TG 16:0_42:10

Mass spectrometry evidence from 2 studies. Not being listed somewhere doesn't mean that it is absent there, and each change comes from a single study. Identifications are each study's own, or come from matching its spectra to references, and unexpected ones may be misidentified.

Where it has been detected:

* liver (Mus musculus) [1 study]
* liver tumor (Mus musculus) [1 study]

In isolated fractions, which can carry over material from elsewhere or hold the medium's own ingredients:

* SH-SY5Y cells, endolysosomes (Homo sapiens) [1 study]

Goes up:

* high fat diet vs control diet, both PBS injected [liver of adult male C57BL/6N mice]: 12× (n=4)
* tumor vs adjacent liver, high fat diet with diethylnitrosamine [hepatocellular carcinoma tumor tissue of adult male C57BL/6N mice vs liver of adult male C57BL/6N mice]: 3.5× (n=4)